Title: Sus scrofa DCXR Dicarbonyl and L-xylulose reductase

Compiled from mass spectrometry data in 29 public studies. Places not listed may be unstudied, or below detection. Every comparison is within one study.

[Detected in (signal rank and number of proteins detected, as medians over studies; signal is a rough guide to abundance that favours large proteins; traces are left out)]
liver  rank 180 of 3700 (2 studies, 150 to 200)
kidney  rank 360 of 3300 (1 study)
pancreas  rank 550 of 6500 (2 studies, 240 to 850)
lung  rank 360 of 2800 (2 studies, 150 to 570)
fermented sausage (Sus scrofa with Lactococcus lactis)  rank 370 of 1900 (1 study)
lung  rank 560 of 4200 (2 studies, 330 to 790)
longissimus dorsi muscle  rank 690 of 5100 (1 study)
airway leukocytes  rank 540 of 2400 (1 study)
lung lower lobe  rank 640 of 3200 (1 study)
caudate nucleus  rank 880 of 5100 (1 study)
cerebral cortex  rank 840 of 4600 (1 study)
lung upper lobe  rank 690 of 2900 (1 study)
articular cartilage  rank 300 of 520 (1 study)
breast  rank 710 of 2200 (1 study)
pituitary gland  rank 1300 of 6400 (1 study)
heart left ventricle  rank 1100 of 3500 (1 study)
endometrium  rank 1700 of 5100 (1 study)
heart  rank 1200 of 2400 (1 study)
pancreatic ductal organoids  rank 2200 of 8300 (1 study)
duodenum  rank 1500 of 3500 (1 study)
skeletal muscle  rank 1400 of 3000 (1 study)
proximal colon  rank 1500 of 3500 (1 study)
oocytes  rank 1100 of 1700 (1 study)
artery  rank 1200 of 2100 (1 study)
distal colon  rank 1600 of 3200 (1 study)
anterior pituitary cells  rank 2400 of 6400 (1 study)
cecum  rank 1900 of 3500 (1 study)
jejunum  rank 2000 of 3500 (1 study)
ileum  rank 2100 of 3300 (1 study)

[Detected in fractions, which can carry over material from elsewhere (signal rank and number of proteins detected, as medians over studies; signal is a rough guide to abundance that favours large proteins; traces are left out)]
liver, cytosol  rank 120 of 1300 (1 study)
kidney, cytosol  rank 240 of 1600 (1 study)
liver, microsomes  rank 370 of 1800 (1 study)
seminal plasma, extracellular vesicles  rank 410 of 1700 (3 studies, 200 to 510)
liver, microsomes  rank 410 of 1600 (1 study)

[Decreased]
longissimus dorsi muscle of small-body Lijiang pigs | 6 months vs 0 months old, small-body Lijiang pigs | 2.6× (n=3)

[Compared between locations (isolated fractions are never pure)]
gastrointestinal mucus of adult pig | jejunum vs proximal colon | 1.3× lower (n=3)